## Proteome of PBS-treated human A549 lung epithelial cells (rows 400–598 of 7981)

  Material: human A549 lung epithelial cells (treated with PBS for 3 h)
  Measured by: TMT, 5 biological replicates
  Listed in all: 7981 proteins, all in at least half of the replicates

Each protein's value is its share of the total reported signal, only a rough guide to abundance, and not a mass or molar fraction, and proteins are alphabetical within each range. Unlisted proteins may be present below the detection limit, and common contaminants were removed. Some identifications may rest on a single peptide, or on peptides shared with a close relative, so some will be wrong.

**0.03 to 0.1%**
  A0A024QZG0
  A3KQT0
  A7MCT5
  A8K5J6
  A8K6L1
  A8K9A3
  A8K9J2
  A8MT35
  ACAA2 (3-ketoacyl-CoA thiolase, mitochondrial)
  ACADVL (Very long-chain specific acyl-CoA dehydrogenase, mitochondrial)
  ACO1 (Cytoplasmic aconitate hydratase)
  ADNP (Activity-dependent neuroprotector homeobox protein)
  AFG3L2 (Mitochondrial inner membrane m-AAA protease component AFG3L2)
  AHSA1 (Activator of 90 kDa heat shock protein ATPase homolog 1)
  AKR1C1 (Aldo-keto reductase family 1 member C1)
  ALDH1L2 (Mitochondrial 10-formyltetrahydrofolate dehydrogenase)
  ALDH9A1 (4-trimethylaminobutyraldehyde dehydrogenase)
  ANP32A (Acidic leucine-rich nuclear phosphoprotein 32 family member A)
  ARHGDIA (Rho GDP-dissociation inhibitor 1)
  B2R669
  B2R837
  B3KP45
  B3KUA3
  B4DW54
  B4E1K7
  B7ZVY7
  BASP1 (Brain acid soluble protein 1)
  BCAP31 (B-cell receptor-associated protein 31)
  C1QBP (Complement component 1 Q subcomponent-binding protein, mitochondrial)
  C9JVT2
  CALM3 (Calmodulin-3)
  CCAR1 (Cell division cycle and apoptosis regulator protein 1)
  CDC5L (Cell division cycle 5-like protein)
  CHD4 (Chromodomain-helicase-DNA-binding protein 4)
  CHERP (Calcium homeostasis endoplasmic reticulum protein)
  CHORDC1 (Cysteine and histidine-rich domain-containing protein 1)
  CLUH (Clustered mitochondria protein homolog)
  COPB1 (Coatomer subunit beta)
  COPG1 (Coatomer subunit gamma-1)
  CRYZ (Quinone oxidoreductase)
  CTNND1 (Catenin delta-1)
  D3DPF4
  D3DPT5
  DCTN1 (Dynactin subunit 1)
  DCTN2 (Dynactin subunit 2)
  DDX17 (Probable ATP-dependent RNA helicase DDX17)
  DDX23 (Probable ATP-dependent RNA helicase DDX23)
  DDX24 (ATP-dependent RNA helicase DDX24)
  DDX27 (Probable ATP-dependent RNA helicase DDX27)
  DDX42 (ATP-dependent RNA helicase DDX42)
  DHX15 (ATP-dependent RNA helicase DHX15)
  DIDO1 (Death-inducer obliterator 1)
  DNAJA1 (DnaJ homolog subfamily A member 1)
  DNAJA2 (DnaJ homolog subfamily A member 2)
  DST (Dystonin)
  DYNC1LI1 (Cytoplasmic dynein 1 light intermediate chain 1)
  E9PAY7
  EEF1B2 (Elongation factor 1-beta)
  EHBP1 (EH domain-binding protein 1)
  EIF2S1 (Eukaryotic translation initiation factor 2 subunit 1)
  EIF3B (Eukaryotic translation initiation factor 3 subunit B)
  EIF3C (Eukaryotic translation initiation factor 3 subunit C)
  EIF4G2 (Eukaryotic translation initiation factor 4 gamma 2)
  ERBIN (Erbin)
  ERP29 (Endoplasmic reticulum resident protein 29)
  ETF1 (Eukaryotic peptide chain release factor subunit 1)
  EXOSC10 (Exosome complex component 10)
  FARSB (Phenylalanine--tRNA ligase beta subunit)
  FKBP10 (Peptidyl-prolyl cis-trans isomerase FKBP10)
  FTSJ3 (pre-rRNA 2'-O-ribose RNA methyltransferase FTSJ3)
  GANAB (Neutral alpha-glucosidase AB)
  GEMIN5 (Gem-associated protein 5)
  GFM1 (Elongation factor G, mitochondrial)
  GFPT1 (Glutamine--fructose-6-phosphate aminotransferase [isomerizing] 1)
  GLOD4 (Glyoxalase domain-containing protein 4)
  GLRX3 (Glutaredoxin-3)
  GOLGB1 (Golgin subfamily B member 1)
  GOT2 (Aspartate aminotransferase, mitochondrial)
  GRIPAP1 (GRIP1-associated protein 1)
  GRPEL1 (GrpE protein homolog 1, mitochondrial)
  GSN (Gelsolin)
  GSS (Glutathione synthetase)
  GTPBP4 (GTP-binding protein 4)
  HMGB1 (High mobility group protein B1)
  HNRNPDL (Heterogeneous nuclear ribonucleoprotein D-like)
  HNRNPUL1 (Heterogeneous nuclear ribonucleoprotein U-like protein 1)
  HP1BP3 (Heterochromatin protein 1-binding protein 3)
  hsa:5496
  hsa:55660
  hsa:5930
  hsa:6194
  IDE (Insulin-degrading enzyme)
  KIF11 (Kinesin-like protein KIF11)
  LIMA1 (LIM domain and actin-binding protein 1)
  LIMCH1 (LIM and calponin homology domains-containing protein 1)
  LTA4H (Leukotriene A-4 hydrolase)
  LUC7L2 (Putative RNA-binding protein Luc7-like 2)
  MAT2A (S-adenosylmethionine synthase isoform type-2)
  MCM2 (DNA replication licensing factor MCM2)
  MCM3 (DNA replication licensing factor MCM3)
  MCM6 (DNA replication licensing factor MCM6)
  MDH1 (Malate dehydrogenase, cytoplasmic)
  MISP (Mitotic interactor and substrate of PLK1)
  MSH6 (DNA mismatch repair protein Msh6)
  MTDH (Protein LYRIC)
  MTREX (Exosome RNA helicase MTR4)
  MYBBP1A (Myb-binding protein 1A)
  MYO1B (Unconventional myosin-Ib)
  NAP1L4 (Nucleosome assembly protein 1-like 4)
  NES (Nestin)
  NUCB2 (Nucleobindin-2)
  NUP214 (Nuclear pore complex protein Nup214)
  NUP93 (Nuclear pore complex protein Nup93)
  OLA1 (Obg-like ATPase 1)
  OPA1 (Dynamin-like GTPase OPA1, mitochondrial)
  P08918
  P4HA1 (Prolyl 4-hydroxylase subunit alpha-1)
  PAK2 (Serine/threonine-protein kinase PAK 2)
  PCM1 (Pericentriolar material 1 protein)
  PCMT1 (Protein-L-isoaspartate(D-aspartate) O-methyltransferase)
  PDIA6 (Protein disulfide-isomerase A6)
  PDLIM5 (PDZ and LIM domain protein 5)
  PHB2 (Prohibitin-2)
  PNPT1 (Polyribonucleotide nucleotidyltransferase 1, mitochondrial)
  POLR2A (DNA-directed RNA polymerase II subunit RPB1)
  PPFIBP1 (Liprin-beta-1)
  PPID (Peptidyl-prolyl cis-trans isomerase D)
  PRMT1 (Protein arginine N-methyltransferase 1)
  PRPF6 (Pre-mRNA-processing factor 6)
  PSAT1 (Phosphoserine aminotransferase)
  PSMA1 (Proteasome subunit alpha type-1)
  PSMA4 (Proteasome subunit alpha type-4)
  PSMC4 (26S proteasome regulatory subunit 6B)
  PSMD11 (26S proteasome non-ATPase regulatory subunit 11)
  PSMD13 (26S proteasome non-ATPase regulatory subunit 13)
  PTBP1 (Polypyrimidine tract-binding protein 1)
  RABEP1 (Rab GTPase-binding effector protein 1)
  RAN (GTP-binding nuclear protein Ran)
  RANGAP1 (Ran GTPase-activating protein 1)
  RBM10 (RNA-binding protein 10)
  RBM12 (RNA-binding protein 12)
  RBM26 (RNA-binding protein 26)
  RBM28 (RNA-binding protein 28)
  RCN1 (Reticulocalbin-1)
  RNF213 (E3 ubiquitin-protein ligase RNF213)
  RPL13A (Large ribosomal subunit protein uL13)
  RPL23 (Large ribosomal subunit protein uL14)
  RPL24 (Large ribosomal subunit protein eL24)
  RPL6 (Large ribosomal subunit protein eL6)
  RPL7 (Large ribosomal subunit protein uL30)
  RPLP2 (Large ribosomal subunit protein P2)
  RPS10 (Small ribosomal subunit protein eS10)
  RPS13 (Small ribosomal subunit protein uS15)
  RPS17 (Small ribosomal subunit protein eS17)
  RTRAF (RNA transcription, translation and transport factor protein)
  SART1 (U4/U6.U5 tri-snRNP-associated protein 1)
  SCRIB (Protein scribble homolog)
  SEC23IP (SEC23-interacting protein)
  SEPTIN11 (Septin-11)
  SEPTIN2 (Septin-2)
  SGTA (Small glutamine-rich tetratricopeptide repeat-containing protein alpha)
  SHMT2 (Serine hydroxymethyltransferase, mitochondrial)
  SKP1 (S-phase kinase-associated protein 1)
  SLTM (SAFB-like transcription modulator)
  SMC4 (Structural maintenance of chromosomes protein 4)
  SNX6 (Sorting nexin-6)
  SOD1 (Superoxide dismutase [Cu-Zn])
  SRP54 (Signal recognition particle subunit SRP54)
  STAM (Signal transducing adapter molecule 1)
  STAU1 (Double-stranded RNA-binding protein Staufen homolog 1)
  STMN1 (Stathmin)
  SUGT1 (Protein SGT1 homolog)
  SUPT6H (Transcription elongation factor SPT6)
  TCERG1 (Transcription elongation regulator 1)
  TFRC (Transferrin receptor protein 1)
  THRAP3 (Thyroid hormone receptor-associated protein 3)
  TMF1 (TATA element modulatory factor)
  TMOD3 (Tropomodulin-3)
  TPM4 (Tropomyosin alpha-4 chain)
  TPT1 (Translationally-controlled tumor protein)
  TXN (Thioredoxin)
  TXNDC5 (Thioredoxin domain-containing protein 5)
  UACA (Uveal autoantigen with coiled-coil domains and ankyrin repeats)
  UGGT1 (UDP-glucose:glycoprotein glucosyltransferase 1)
  UGP2 (UTP--glucose-1-phosphate uridylyltransferase)
  UPF1 (Regulator of nonsense transcripts 1)
  USP14 (Ubiquitin carboxyl-terminal hydrolase 14)
  USP7 (Ubiquitin carboxyl-terminal hydrolase 7)
  VBP1 (Prefoldin subunit 3)
  VDAC2 (Non-selective voltage-gated ion channel VDAC2)
  VPS4B (Vacuolar protein sorting-associated protein 4B)
  WARS1 (Tryptophan--tRNA ligase, cytoplasmic)
  WASHC2C (WASH complex subunit 2C)
  WBP11 (WW domain-binding protein 11)
  XPO1 (Exportin-1)
  XRN2 (5'-3' exoribonuclease 2)
  YWHAB (14-3-3 protein beta/alpha)
  YWHAQ (14-3-3 protein theta)
  ZC3H18 (Zinc finger CCCH domain-containing protein 18)